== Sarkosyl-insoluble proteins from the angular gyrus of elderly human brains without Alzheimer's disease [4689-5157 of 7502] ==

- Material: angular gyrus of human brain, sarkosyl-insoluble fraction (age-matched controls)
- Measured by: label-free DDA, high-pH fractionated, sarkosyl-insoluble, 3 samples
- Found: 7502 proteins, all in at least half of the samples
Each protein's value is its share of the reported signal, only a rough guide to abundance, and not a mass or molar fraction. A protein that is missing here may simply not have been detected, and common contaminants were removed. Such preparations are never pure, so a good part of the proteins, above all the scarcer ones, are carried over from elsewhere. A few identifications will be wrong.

FHL3 (Four and a half LIM domains protein 3): 29 ppm; RRAGC (Ras-related GTP-binding protein C): 29 ppm; SH3RF1 (E3 ubiquitin-protein ligase SH3RF1): 29 ppm; SRP68 (Signal recognition particle subunit SRP68): 29 ppm; SERAC1 (Protein SERAC1): 29 ppm; SNRK (SNF-related serine/threonine-protein kinase): 29 ppm; RPA3 (Replication protein A 14 kDa subunit): 29 ppm; ESS2 (Splicing factor ESS-2 homolog): 29 ppm; CCDC168 (Leucine-rich repeat transmembrane protein CCDC168): 29 ppm.
HINT2 (Adenosine 5'-monophosphoramidase HINT2): 29 ppm; EIF2B2 (Translation initiation factor eIF2B subunit beta): 29 ppm; NUDT16L1 (Tudor-interacting repair regulator protein): 29 ppm; CDC42EP4 (Cdc42 effector protein 4): 29 ppm; ABHD5 (1-acylglycerol-3-phosphate O-acyltransferase ABHD5): 29 ppm; FTSJ3 (pre-rRNA 2'-O-ribose RNA methyltransferase FTSJ3): 29 ppm; POFUT1 (GDP-fucose protein O-fucosyltransferase 1): 29 ppm; LRFN4 (Leucine-rich repeat and fibronectin type-III domain-containing protein 4): 29 ppm; SENP3 (Sentrin-specific protease 3): 29 ppm.
NUDT4 (Diphosphoinositol polyphosphate phosphohydrolase 2): 29 ppm; MOXD1 (DBH-like monooxygenase protein 1): 29 ppm; SLC26A5 (Prestin): 29 ppm; PHF1 (PHD finger protein 1): 29 ppm; CNR1 (Cannabinoid receptor 1): 29 ppm; ZNF280D (Zinc finger protein 280D): 29 ppm; C11orf68 (UPF0696 protein C11orf68): 29 ppm; LRCH1 (Leucine-rich repeat and calponin homology domain-containing protein 1): 29 ppm; ATAD3B (ATPase family AAA domain-containing protein 3B): 29 ppm.
BPTF (Nucleosome-remodeling factor subunit BPTF): 29 ppm; BRIX1 (Ribosome biogenesis protein BRX1 homolog): 29 ppm; THBS4 (Thrombospondin-4): 29 ppm; CAVIN3 (Caveolae-associated protein 3): 29 ppm; KIT (Mast/stem cell growth factor receptor Kit): 28 ppm; DVL3 (Segment polarity protein dishevelled homolog DVL-3): 28 ppm; SNX5 (Sorting nexin-5): 28 ppm; TAP1 (Antigen peptide transporter 1): 28 ppm; GALNT17 (Polypeptide N-acetylgalactosaminyltransferase 17): 28 ppm.
CZIB (CXXC motif containing zinc binding protein): 28 ppm; GLS2 (Glutaminase liver isoform, mitochondrial): 28 ppm; CCDC127 (Coiled-coil domain-containing protein 127): 28 ppm; ADAM17 (Disintegrin and metalloproteinase domain-containing protein 17): 28 ppm; KNL1 (Outer kinetochore KNL1 complex subunit KNL1): 28 ppm; SLC7A11 (Cystine/glutamate transporter): 28 ppm; CDC40 (Pre-mRNA-processing factor 17): 28 ppm; ZFHX2 (Zinc finger homeobox protein 2): 28 ppm; PHLPP1 (PH domain leucine-rich repeat-containing protein phosphatase 1): 28 ppm.
RETREG3 (Reticulophagy regulator 3): 28 ppm; BMP2K (BMP-2-inducible protein kinase): 28 ppm; KAT2B (Histone acetyltransferase KAT2B): 28 ppm; GHDC (GH3 domain-containing protein): 28 ppm; MTARC1 (Mitochondrial amidoxime-reducing component 1): 28 ppm; UBL3 (Ubiquitin-like protein 3): 28 ppm; CHCHD2P9 (Putative coiled-coil-helix-coiled-coil-helix domain-containing protein CHCHD2P9, mitochondrial): 28 ppm; SETD7 (Histone-lysine N-methyltransferase SETD7): 28 ppm; TBCC (Tubulin-specific chaperone C): 28 ppm.
PACSIN2 (Protein kinase C and casein kinase substrate in neurons protein 2): 28 ppm; LTBP2 (Latent-transforming growth factor beta-binding protein 2): 28 ppm; PLEKHM2 (Pleckstrin homology domain-containing family M member 2): 28 ppm; SH3BGRL3 (SH3 domain-binding glutamic acid-rich-like protein 3): 28 ppm; RABGAP1L (Rab GTPase-activating protein 1-like): 28 ppm; SIPA1L3 (Signal-induced proliferation-associated 1-like protein 3): 28 ppm; CHRM3 (Muscarinic acetylcholine receptor M3): 28 ppm; IDS (Iduronate 2-sulfatase): 28 ppm; BABAM2 (BRISC and BRCA1-A complex member 2): 28 ppm.
KNG1 (Kininogen-1): 28 ppm; RAD23B (UV excision repair protein RAD23 homolog B): 28 ppm; SH3BGRL2 (SH3 domain-binding glutamic acid-rich-like protein 2): 28 ppm; IGKV3D-7 (Immunoglobulin kappa variable 3D-7): 28 ppm; NDUFAF7 (Protein arginine methyltransferase NDUFAF7, mitochondrial): 28 ppm; CLIC1 (Chloride intracellular channel protein 1): 28 ppm; ZMYND8 (MYND-type zinc finger-containing chromatin reader ZMYND8): 28 ppm; DCUN1D5 (DCN1-like protein 5): 28 ppm; XPOT (Exportin-T): 28 ppm.
LIMA1 (LIM domain and actin-binding protein 1): 28 ppm; PCDHGA9 (Protocadherin gamma-A9): 28 ppm; H2AC4 (Histone H2A type 1-B/E): 28 ppm; PPP1R10 (Serine/threonine-protein phosphatase 1 regulatory subunit 10): 28 ppm; MGST1 (Microsomal glutathione S-transferase 1): 28 ppm; TRIM47 (E3 ubiquitin-protein ligase TRIM47): 28 ppm; BCL11A (BCL11 transcription factor A): 28 ppm; NUP153 (Nuclear pore complex protein Nup153): 28 ppm; SPCS2 (Signal peptidase complex subunit 2): 28 ppm.
BBS7 (BBSome complex member BBS7): 28 ppm; VIPAS39 (Spermatogenesis-defective protein 39 homolog): 28 ppm; TUB (Tubby protein homolog): 28 ppm; PDE4A (3',5'-cyclic-AMP phosphodiesterase 4A): 28 ppm; RBM25 (RNA-binding protein 25): 28 ppm; RTL9 (Retrotransposon Gag-like protein 9): 28 ppm, detected in 2 of 3; NUP43 (Nucleoporin Nup43): 28 ppm; CWC22 (Pre-mRNA-splicing factor CWC22 homolog): 28 ppm; BTN2A1 (Butyrophilin subfamily 2 member A1): 28 ppm.
EML5 (Echinoderm microtubule-associated protein-like 5): 28 ppm; COL8A1 (Collagen alpha-1(VIII) chain): 28 ppm; CHD1L (Chromodomain-helicase-DNA-binding protein 1-like): 28 ppm; CCP110 (Centriolar coiled-coil protein of 110 kDa): 28 ppm; NEIL2 (Endonuclease 8-like 2): 28 ppm; FKBP2 (Peptidyl-prolyl cis-trans isomerase FKBP2): 28 ppm; ATXN10 (Ataxin-10): 28 ppm; ABCG1 (ATP-binding cassette sub-family G member 1): 28 ppm; FMNL1 (Formin-like protein 1): 27 ppm.
HMCN2 (Hemicentin-2): 27 ppm; TMEM109 (Voltage-gated monoatomic cation channel TMEM109): 27 ppm; ITIH4 (Inter-alpha-trypsin inhibitor heavy chain H4): 27 ppm; CHP1 (Calcineurin B homologous protein 1): 27 ppm; TNRC6B (Trinucleotide repeat-containing gene 6B protein): 27 ppm; PRSS23 (Serine protease 23): 27 ppm; RPS27A (Ubiquitin-ribosomal protein eS31 fusion protein): 27 ppm; FKRP (Ribitol 5-phosphate transferase FKRP): 27 ppm; FGF2 (Fibroblast growth factor 2): 27 ppm.
ITM2C (Integral membrane protein 2C): 27 ppm; LACTB (Serine beta-lactamase-like protein LACTB, mitochondrial): 27 ppm; PTGR2 (Prostaglandin reductase 2): 27 ppm; ENPP2 (Autotaxin): 27 ppm; NRAS (GTPase NRas): 27 ppm; CEP350 (Centrosome-associated protein 350): 27 ppm; GIMAP1 (GTPase IMAP family member 1): 27 ppm; GOLGA7 (Golgin subfamily A member 7): 27 ppm; C1R (Complement C1r subcomponent): 27 ppm.
JAGN1 (Protein jagunal homolog 1): 27 ppm; ANKRD16 (Ankyrin repeat domain-containing protein 16): 27 ppm; CDH7 (Cadherin-7): 27 ppm; TTYH1 (Protein tweety homolog 1): 27 ppm; CTU2 (Cytoplasmic tRNA 2-thiolation protein 2): 27 ppm; OSGEPL1 (tRNA N6-adenosine threonylcarbamoyltransferase, mitochondrial): 27 ppm; SLIT3 (Slit homolog 3 protein): 27 ppm; XKR4 (XK-related protein 4): 27 ppm; TNNT3 (Troponin T, fast skeletal muscle): 27 ppm.
RASSF2 (Ras association domain-containing protein 2): 27 ppm; SEC23B (Protein transport protein Sec23B): 27 ppm; CD82 (CD82 antigen): 27 ppm; FGD1 (FYVE, RhoGEF and PH domain-containing protein 1): 27 ppm; MKRN2 (E3 ubiquitin-protein ligase makorin-2): 27 ppm; NUDT4B (Diphosphoinositol polyphosphate phosphohydrolase NUDT4B): 27 ppm; HACD2 (Very-long-chain (3R)-3-hydroxyacyl-CoA dehydratase 2): 27 ppm; MARF1 (Meiosis regulator and mRNA stability factor 1): 27 ppm; OGFR (Opioid growth factor receptor): 27 ppm.
CROCC (Rootletin): 27 ppm; PAK4 (Serine/threonine-protein kinase PAK 4): 27 ppm; C1orf43 (Protein C1orf43): 27 ppm; MGAT1 (Alpha-1,3-mannosyl-glycoprotein 2-beta-N-acetylglucosaminyltransferase): 27 ppm; MRPL18 (Large ribosomal subunit protein uL18m): 27 ppm; SYT13 (Synaptotagmin-13): 27 ppm; TAPT1 (Transmembrane anterior posterior transformation protein 1 homolog): 27 ppm; ARID1A (AT-rich interactive domain-containing protein 1A): 27 ppm; METTL16 (RNA N(6)-adenosine-methyltransferase METTL16): 27 ppm.
PPIAL4H (Peptidyl-prolyl cis-trans isomerase A-like 4H): 27 ppm; HMGCS1 (Hydroxymethylglutaryl-CoA synthase, cytoplasmic): 27 ppm; STAT4 (Signal transducer and activator of transcription 4): 27 ppm; TMX2 (Thioredoxin-related transmembrane protein 2): 27 ppm; CFAP263 (Cilia- and flagella-associated protein 263): 27 ppm; LCP1 (Plastin-2): 27 ppm; CFAP20 (Cilia- and flagella-associated protein 20): 27 ppm; RAB34 (Ras-related protein Rab-34): 27 ppm; COL4A5 (Collagen alpha-5(IV) chain): 27 ppm.
KIAA0930 (Uncharacterized protein KIAA0930): 27 ppm; TRIP11 (Thyroid receptor-interacting protein 11): 27 ppm; CPAP (Centrosomal P4.1-associated protein): 27 ppm; AFAP1 (Actin filament-associated protein 1): 27 ppm; FUCA1 (Tissue alpha-L-fucosidase): 27 ppm; TRAK1 (Trafficking kinesin-binding protein 1): 27 ppm; FRMD8 (FERM domain-containing protein 8): 27 ppm; ZYG11B (Protein zyg-11 homolog B): 27 ppm; VWA5B2 (von Willebrand factor A domain-containing protein 5B2): 27 ppm.
CYBC1 (Cytochrome b-245 chaperone 1): 27 ppm; RAB27B (Ras-related protein Rab-27B): 27 ppm; CCDC137 (Coiled-coil domain-containing protein 137): 27 ppm; PCNA (Proliferating cell nuclear antigen): 26 ppm; MUL1 (Mitochondrial ubiquitin ligase activator of NFKB 1): 26 ppm; AFAP1L2 (Actin filament-associated protein 1-like 2): 26 ppm; SARAF (Store-operated calcium entry-associated regulatory factor): 26 ppm; DDRGK1 (DDRGK domain-containing protein 1): 26 ppm; PTPN3 (Tyrosine-protein phosphatase non-receptor type 3): 26 ppm.
THBS2 (Thrombospondin-2): 26 ppm; PDAP1 (28 kDa heat- and acid-stable phosphoprotein): 26 ppm; MOSPD2 (Motile sperm domain-containing protein 2): 26 ppm; ITM2B (Integral membrane protein 2B): 26 ppm; ST3GAL5 (Lactosylceramide alpha-2,3-sialyltransferase): 26 ppm; MAMDC2 (MAM domain-containing protein 2): 26 ppm; ARPP21 (cAMP-regulated phosphoprotein 21): 26 ppm; NGF (Beta-nerve growth factor): 26 ppm; SLC7A8 (Large neutral amino acids transporter small subunit 2): 26 ppm.
DNTTIP2 (Deoxynucleotidyltransferase terminal-interacting protein 2): 26 ppm; RING1 (E3 ubiquitin-protein ligase RING1): 26 ppm; DCP1A (mRNA-decapping enzyme 1A): 26 ppm; SMYD5 (Protein-lysine N-trimethyltransferase SMYD5): 26 ppm; CRTC2 (CREB-regulated transcription coactivator 2): 26 ppm; NDUFA3 (NADH dehydrogenase [ubiquinone] 1 alpha subcomplex subunit 3): 26 ppm; PLAAT3 (Phospholipase A and acyltransferase 3): 26 ppm; GDAP2 (Ganglioside-induced differentiation-associated protein 2): 26 ppm; PRPS2 (Ribose-phosphate pyrophosphokinase 2): 26 ppm.
ZNF423 (Zinc finger protein 423): 26 ppm; CMTR1 (Cap-specific mRNA (nucleoside-2'-O-)-methyltransferase 1): 26 ppm; NCOR1 (Nuclear receptor corepressor 1): 26 ppm; TBPL1 (TATA box-binding protein-like 1): 26 ppm; IGHV3-74 (Immunoglobulin heavy variable 3-74): 26 ppm; ENTPD2 (Ectonucleoside triphosphate diphosphohydrolase 2): 26 ppm; SDF2L1 (Stromal cell-derived factor 2-like protein 1): 26 ppm; SWAP70 (Switch-associated protein 70): 26 ppm; TTR (Transthyretin): 26 ppm.
PHF8 (Histone lysine demethylase PHF8): 26 ppm; RAB8A (Ras-related protein Rab-8A): 26 ppm; B2M (Beta-2-microglobulin): 26 ppm; NUDCD2 (NudC domain-containing protein 2): 26 ppm; GIMAP4 (GTPase IMAP family member 4): 26 ppm; SERPING1 (Plasma protease C1 inhibitor): 26 ppm; GPKOW (G-patch domain and KOW motifs-containing protein): 26 ppm; LUC7L3 (Luc7-like protein 3): 26 ppm; NR2C2 (Nuclear receptor subfamily 2 group C member 2): 26 ppm.
MEF2C (Myocyte-specific enhancer factor 2C): 26 ppm; DHX32 (Putative pre-mRNA-splicing factor ATP-dependent RNA helicase DHX32): 26 ppm; MAP2K3 (Dual specificity mitogen-activated protein kinase kinase 3): 26 ppm; UBQLN2 (Ubiquilin-2): 26 ppm; PLCB3 (1-phosphatidylinositol 4,5-bisphosphate phosphodiesterase beta-3): 26 ppm; HSP90AA4P (Putative heat shock protein HSP 90-alpha A4): 26 ppm; FBXW11 (F-box/WD repeat-containing protein 11): 26 ppm; MTA1 (Metastasis-associated protein MTA1): 26 ppm; MRPS18B (Small ribosomal subunit protein mS40): 26 ppm.
IGHMBP2 (DNA-binding protein SMUBP-2): 26 ppm; CHMP1B (Charged multivesicular body protein 1b): 26 ppm; ZMYND15 (Zinc finger MYND domain-containing protein 15): 26 ppm; OXSM (3-oxoacyl-[acyl-carrier-protein] synthase, mitochondrial): 26 ppm; CEP152 (Centrosomal protein of 152 kDa): 26 ppm; RAPGEF3 (Rap guanine nucleotide exchange factor 3): 26 ppm; BICDL2 (BICD family-like cargo adapter 2): 26 ppm; CYTH2 (Cytohesin-2): 26 ppm; KATNAL1 (Katanin p60 ATPase-containing subunit A-like 1): 26 ppm.
SLC22A23 (Solute carrier family 22 member 23): 26 ppm; NCF2 (Neutrophil cytosol factor 2): 26 ppm; DNAJC27 (DnaJ homolog subfamily C member 27): 26 ppm; BRPF3 (Bromodomain and PHD finger-containing protein 3): 26 ppm; SPG11 (Spatacsin): 26 ppm; PLLP (Plasmolipin): 26 ppm; TBC1D7 (TBC1 domain family member 7): 26 ppm; DUSP19 (Dual specificity protein phosphatase 19): 26 ppm; CLPTM1L (Lipid scramblase CLPTM1L): 26 ppm.
PSMD9 (26S proteasome non-ATPase regulatory subunit 9): 26 ppm; SMPD4 (Sphingomyelin phosphodiesterase 4): 26 ppm; PI16 (Peptidase inhibitor 16): 26 ppm; KMT2D (Histone-lysine N-methyltransferase 2D): 26 ppm, detected in 2 of 3; GLMN (Glomulin): 26 ppm; NOC2L (Nucleolar complex protein 2 homolog): 26 ppm; KCNN3 (Small conductance calcium-activated potassium channel protein 3): 26 ppm; UBA52 (Ubiquitin-ribosomal protein eL40 fusion protein): 25 ppm; UNC119 (Protein unc-119 homolog A): 25 ppm.
IGHV1-18 (Immunoglobulin heavy variable 1-18): 25 ppm; SUB1 (Activated RNA polymerase II transcriptional coactivator p15): 25 ppm; EDF1 (Endothelial differentiation-related factor 1): 25 ppm; LINGO2 (Leucine-rich repeat and immunoglobulin-like domain-containing nogo receptor-interacting protein 2): 25 ppm; ODR4 (Protein odr-4 homolog): 25 ppm; KCNH7 (Voltage-gated inwardly rectifying potassium channel KCNH7): 25 ppm; PORCN (Protein-serine O-palmitoleoyltransferase porcupine): 25 ppm; CCAR1 (Cell division cycle and apoptosis regulator protein 1): 25 ppm; RPLP1 (Large ribosomal subunit protein P1): 25 ppm.
LRRTM4 (Leucine-rich repeat transmembrane neuronal protein 4): 25 ppm; CUL4B (Cullin-4B): 25 ppm; RALB (Ras-related protein Ral-B): 25 ppm; C1S (Complement C1s subcomponent): 25 ppm; PRMT3 (Protein arginine N-methyltransferase 3): 25 ppm; POLB (DNA polymerase beta): 25 ppm; EXOC6 (Exocyst complex component 6): 25 ppm; LINC02912 (Putative protein encoded by LINC02912): 25 ppm; FSIP2 (Fibrous sheath-interacting protein 2): 25 ppm.
RPL30 (Large ribosomal subunit protein eL30): 25 ppm; HSD17B7 (3-keto-steroid reductase/17-beta-hydroxysteroid dehydrogenase 7): 25 ppm; NPNT (Nephronectin): 25 ppm; RNASET2 (Ribonuclease T2): 25 ppm; CPTP (Ceramide-1-phosphate transfer protein): 25 ppm; CKM (Creatine kinase M-type): 25 ppm; ARMCX2 (Armadillo repeat-containing X-linked protein 2): 25 ppm; LRRC58 (Leucine-rich repeat-containing protein 58): 25 ppm; TRAPPC13 (Trafficking protein particle complex subunit 13): 25 ppm.
SCD5 (Stearoyl-CoA desaturase 5): 25 ppm; MTO1 (5-taurinomethyluridine-[tRNA] synthase subunit MTO1, mitochondrial): 25 ppm; POLR2H (DNA-directed RNA polymerases I, II, and III subunit RPABC3): 25 ppm; MAPKAP1 (Target of rapamycin complex 2 subunit MAPKAP1): 25 ppm; COLEC12 (Collectin-12): 25 ppm; FAT1 (Protocadherin Fat 1): 25 ppm; TRMT112 (Multifunctional methyltransferase subunit TRM112-like protein): 25 ppm; KCNA6 (Potassium voltage-gated channel subfamily A member 6): 25 ppm; EMID1 (EMI domain-containing protein 1): 25 ppm.
PHOX2B (Paired mesoderm homeobox protein 2B): 25 ppm; MIS18A (Protein Mis18-alpha): 25 ppm; CTSF (Cathepsin F): 25 ppm; PRAG1 (Inactive tyrosine-protein kinase PRAG1): 25 ppm; EMC2 (ER membrane protein complex subunit 2): 25 ppm; TSR3 (18S rRNA aminocarboxypropyltransferase): 25 ppm; CECR2 (Chromatin remodeling regulator CECR2): 25 ppm; SPAG1 (Sperm-associated antigen 1): 25 ppm; THAP11 (THAP domain-containing protein 11): 25 ppm.
CBL (E3 ubiquitin-protein ligase CBL): 25 ppm; MATK (Megakaryocyte-associated tyrosine-protein kinase): 25 ppm; XPO4 (Exportin-4): 25 ppm; DHX38 (Pre-mRNA-splicing factor ATP-dependent RNA helicase PRP16): 25 ppm; STOML2 (Stomatin-like protein 2, mitochondrial): 25 ppm; RYR3 (Ryanodine receptor 3): 25 ppm; COL5A2 (Collagen alpha-2(V) chain): 25 ppm; SLC12A1 (Solute carrier family 12 member 1): 25 ppm; SRP54 (Signal recognition particle subunit SRP54): 25 ppm.
FARS2 (Phenylalanine--tRNA ligase, mitochondrial): 25 ppm; CDK4 (Cyclin-dependent kinase 4): 25 ppm; MID1 (E3 ubiquitin-protein ligase Midline-1): 25 ppm; PTPRM (Receptor-type tyrosine-protein phosphatase mu): 25 ppm; ZMPSTE24 (CAAX prenyl protease 1 homolog): 25 ppm; RNF130 (E3 ubiquitin-protein ligase RNF130): 25 ppm; TNRC6A (Trinucleotide repeat-containing gene 6A protein): 25 ppm; STX16 (Syntaxin-16): 25 ppm; SGPL1 (Sphingosine-1-phosphate lyase 1): 25 ppm.
DHRS11 (Dehydrogenase/reductase SDR family member 11): 25 ppm; APIP (Methylthioribulose-1-phosphate dehydratase): 25 ppm; FGD5 (FYVE, RhoGEF and PH domain-containing protein 5): 25 ppm; APLP2 (Amyloid beta precursor like protein 2): 25 ppm; ZNF783 (Zinc finger protein 783): 25 ppm; PRPF38B (Pre-mRNA-splicing factor 38B): 25 ppm; RGL2 (Ral guanine nucleotide dissociation stimulator-like 2): 25 ppm; ALYREF (THO complex subunit 4): 24 ppm; SUMF2 (Inactive C-alpha-formylglycine-generating enzyme 2): 24 ppm.
GDPGP1 (GDP-D-glucose phosphorylase 1): 24 ppm; CD99L2 (CD99 antigen-like protein 2): 24 ppm; SESN3 (Sestrin-3): 24 ppm; PREX2 (Phosphatidylinositol 3,4,5-trisphosphate-dependent Rac exchanger 2 protein): 24 ppm; MMAB (Corrinoid adenosyltransferase MMAB): 24 ppm; RNF213 (E3 ubiquitin-protein ligase RNF213): 24 ppm; SELENOF (Selenoprotein F): 24 ppm; SOS1 (Son of sevenless homolog 1): 24 ppm; ERCC2 (General transcription and DNA repair factor IIH helicase subunit XPD): 24 ppm.
GPR155 (Lysosomal cholesterol signaling protein): 24 ppm; CLTB (Clathrin light chain B): 24 ppm; PDE1A (Dual specificity calcium/calmodulin-dependent 3',5'-cyclic nucleotide phosphodiesterase 1A): 24 ppm; DAD1 (Dolichyl-diphosphooligosaccharide--protein glycosyltransferase subunit DAD1): 24 ppm; LAMP5 (Lysosome-associated membrane glycoprotein 5): 24 ppm; SLC25A24 (Mitochondrial adenyl nucleotide antiporter SLC25A24): 24 ppm; SATB1 (DNA-binding protein SATB1): 24 ppm; HLA-B (HLA class I histocompatibility antigen, B alpha chain): 24 ppm; ENPP4 (Bis(5'-adenosyl)-triphosphatase ENPP4): 24 ppm.
GPT (Alanine aminotransferase 1): 24 ppm; SAMD4B (Protein Smaug homolog 2): 24 ppm; ICOSLG (ICOS ligand): 24 ppm; TMEM126A (Transmembrane protein 126A): 24 ppm; PRR7 (Proline-rich protein 7): 24 ppm; ERBB3 (Receptor tyrosine-protein kinase erbB-3): 24 ppm; UEVLD (Ubiquitin-conjugating enzyme E2 variant 3): 24 ppm; NEB (Nebulin): 24 ppm; WDFY2 (WD repeat and FYVE domain-containing protein 2): 24 ppm.
CRLF1 (Cytokine receptor-like factor 1): 24 ppm; NUP88 (Nuclear pore complex protein Nup88): 24 ppm; ZNF385A (Zinc finger protein 385A): 24 ppm; ZC3H15 (Zinc finger CCCH domain-containing protein 15): 24 ppm; SAFB2 (Scaffold attachment factor B2): 24 ppm; CRHBP (Corticotropin-releasing factor-binding protein): 24 ppm; THSD4 (Thrombospondin type-1 domain-containing protein 4): 24 ppm; SHFL (Shiftless antiviral inhibitor of ribosomal frameshifting protein): 24 ppm; KLHL42 (Kelch-like protein 42): 24 ppm.
CCDC38 (Coiled-coil domain-containing protein 38): 24 ppm; MBTPS1 (Membrane-bound transcription factor site-1 protease): 24 ppm; CCDC136 (Coiled-coil domain-containing protein 136): 24 ppm; TIMM10 (Mitochondrial import inner membrane translocase subunit Tim10): 24 ppm; ASPHD2 (Aspartate beta-hydroxylase domain-containing protein 2): 24 ppm; KCNAB3 (Voltage-gated potassium channel subunit beta-3): 24 ppm, detected in 2 of 3; TNPO2 (Transportin-2): 24 ppm; CAPG (Macrophage-capping protein): 24 ppm; HEATR1 (HEAT repeat-containing protein 1): 24 ppm.
BCAP29 (B-cell receptor-associated protein 29): 24 ppm; PAK2 (Serine/threonine-protein kinase PAK 2): 24 ppm; YJEFN3 (YjeF N-terminal domain-containing protein 3): 24 ppm; NFU1 (NFU1 iron-sulfur cluster scaffold homolog, mitochondrial): 24 ppm; SYPL1 (Synaptophysin-like protein 1): 24 ppm; ARF5 (ADP-ribosylation factor 5): 24 ppm; RAB6C (Ras-related protein Rab-6C): 24 ppm; ZNF704 (Zinc finger protein 704): 24 ppm; SPOCK3 (Testican-3): 24 ppm.
ARL5A (ADP-ribosylation factor-like protein 5A): 24 ppm; MIGA1 (Mitoguardin 1): 24 ppm; S100A4 (Protein S100-A4): 24 ppm; PEX14 (Peroxisomal membrane protein PEX14): 24 ppm; LRRTM2 (Leucine-rich repeat transmembrane neuronal protein 2): 24 ppm; AMPD3 (AMP deaminase 3): 24 ppm; SCO2 (Protein SCO2 homolog, mitochondrial): 24 ppm; CHMP3 (Charged multivesicular body protein 3): 24 ppm; CHAD (Chondroadherin): 24 ppm.
RFTN2 (Raftlin-2): 24 ppm; SELENOI (Ethanolaminephosphotransferase 1): 23 ppm; GMPR (GMP reductase 1): 23 ppm; NOTCH2 (Neurogenic locus notch homolog protein 2): 23 ppm; RUSC1 (AP-4 complex accessory subunit RUSC1): 23 ppm; AAGAB (Alpha- and gamma-adaptin-binding protein p34): 23 ppm; ATG16L1 (Autophagy-related protein 16-1): 23 ppm; CCNY (Cyclin-Y): 23 ppm; CACNG3 (Voltage-dependent calcium channel gamma-3 subunit): 23 ppm.
NUMB (Protein numb homolog): 23 ppm; GALT (Galactose-1-phosphate uridylyltransferase): 23 ppm; F5 (Coagulation factor V): 23 ppm; PTPDC1 (Protein tyrosine phosphatase domain-containing protein 1): 23 ppm; DCPS (m7GpppX diphosphatase): 23 ppm; RMND1 (Required for meiotic nuclear division protein 1 homolog): 23 ppm; VPS25 (Vacuolar protein-sorting-associated protein 25): 23 ppm; UNC13B (Protein unc-13 homolog B): 23 ppm; TIMM22 (Mitochondrial import inner membrane translocase subunit Tim22): 23 ppm.
IL1RAP (Interleukin-1 receptor accessory protein): 23 ppm; SNW1 (SNW domain-containing protein 1): 23 ppm; ARF4 (ADP-ribosylation factor 4): 23 ppm; INO80B (INO80 complex subunit B): 23 ppm; COG6 (Conserved oligomeric Golgi complex subunit 6): 23 ppm; FAR1 (Fatty acyl-CoA reductase 1): 23 ppm; PDZRN3 (E3 ubiquitin-protein ligase PDZRN3): 23 ppm; GGT3P (Putative glutathione hydrolase 3 proenzyme): 23 ppm; KBTBD2 (Kelch repeat and BTB domain-containing protein 2): 23 ppm.
NYAP2 (Neuronal tyrosine-phosphorylated phosphoinositide-3-kinase adapter 2): 23 ppm; SDSL (Serine dehydratase-like): 23 ppm; NUDT14 (Uridine diphosphate glucose pyrophosphatase NUDT14): 23 ppm; NCOA5 (Nuclear receptor coactivator 5): 23 ppm; FRZB (Secreted frizzled-related protein 3): 23 ppm; HAGHL (Hydroxyacylglutathione hydrolase-like protein): 23 ppm; UBE2Z (Ubiquitin-conjugating enzyme E2 Z): 23 ppm; ULK2 (Serine/threonine-protein kinase ULK2): 23 ppm; LTBP3 (Latent-transforming growth factor beta-binding protein 3): 23 ppm.
MTG2 (Mitochondrial ribosome-associated GTPase 2): 23 ppm; SHOC2 (Leucine-rich repeat protein SHOC-2): 23 ppm; USP22 (Ubiquitin carboxyl-terminal hydrolase 22): 23 ppm; SF3A3 (Splicing factor 3A subunit 3): 23 ppm; ELP4 (Elongator complex protein 4): 23 ppm; CIPC (CLOCK-interacting pacemaker): 23 ppm; IWS1 (Protein IWS1 homolog): 23 ppm; UBE2L3 (Ubiquitin-conjugating enzyme E2 L3): 23 ppm; RBBP7 (Histone-binding protein RBBP7): 23 ppm.
KPNA1 (Importin subunit alpha-5): 23 ppm; ANKRD62 (Ankyrin repeat domain-containing protein 62): 23 ppm; CHMP2B (Charged multivesicular body protein 2b): 23 ppm; CHMP7 (Charged multivesicular body protein 7): 23 ppm; MRPL22 (Large ribosomal subunit protein uL22m): 23 ppm; IGHV5-51 (Immunoglobulin heavy variable 5-51): 23 ppm; C4B (Complement C4-B): 23 ppm; MAPK8IP1 (C-Jun-amino-terminal kinase-interacting protein 1): 23 ppm; SUMO1P1 (Small ubiquitin-related modifier 5): 23 ppm.
PRRC2B (Protein PRRC2B): 23 ppm; QSOX1 (Sulfhydryl oxidase 1): 23 ppm; CLMN (Calmin): 23 ppm; SIAE (Sialate O-acetylesterase): 23 ppm; PLA1A (Phospholipase A1 member A): 23 ppm; CNPY2 (Protein canopy homolog 2): 23 ppm; AKR1C3 (Aldo-keto reductase family 1 member C3): 23 ppm; FXN (Frataxin, mitochondrial): 23 ppm; GAMT (Guanidinoacetate N-methyltransferase): 23 ppm.
STX17 (Syntaxin-17): 23 ppm; DHRS13 (Dehydrogenase/reductase SDR family member 13): 23 ppm; C2orf72 (Uncharacterized protein C2orf72): 23 ppm; SEMA5A (Semaphorin-5A): 22 ppm; SIK2 (Serine/threonine-protein kinase SIK2): 22 ppm; PITPNC1 (Cytoplasmic phosphatidylinositol transfer protein 1): 22 ppm; FASTK (Fas-activated serine/threonine kinase): 22 ppm; LIFR (Leukemia inhibitory factor receptor): 22 ppm; LAMP2 (Lysosome-associated membrane glycoprotein 2): 22 ppm.
HIVEP2 (Transcription factor HIVEP2): 22 ppm; SYNJ2BP (Synaptojanin-2-binding protein): 22 ppm; MAP3K13 (Mitogen-activated protein kinase kinase kinase 13): 22 ppm; MMGT1 (ER membrane protein complex subunit 5): 22 ppm; TMEM63A (Mechanosensitive cation channel TMEM63A): 22 ppm; ANGEL2 (Protein angel homolog 2): 22 ppm; ACYP1 (Acylphosphatase-1): 22 ppm; TRAFD1 (TRAF-type zinc finger domain-containing protein 1): 22 ppm; TM9SF4 (Transmembrane 9 superfamily member 4): 22 ppm.
FLRT3 (Leucine-rich repeat transmembrane protein FLRT3): 22 ppm; KBTBD6 (Kelch repeat and BTB domain-containing protein 6): 22 ppm; KIFC3 (Kinesin-like protein KIFC3): 22 ppm; RAD21 (Double-strand-break repair protein rad21 homolog): 22 ppm; AMFR (E3 ubiquitin-protein ligase AMFR): 22 ppm; KCTD21 (BTB/POZ domain-containing protein KCTD21): 22 ppm; UBE2D3 (Ubiquitin-conjugating enzyme E2 D3): 22 ppm; DIPK1B (Divergent protein kinase domain 1B): 22 ppm; TNRC18 (Trinucleotide repeat-containing gene 18 protein): 22 ppm.
TLK2 (Serine/threonine-protein kinase tousled-like 2): 22 ppm.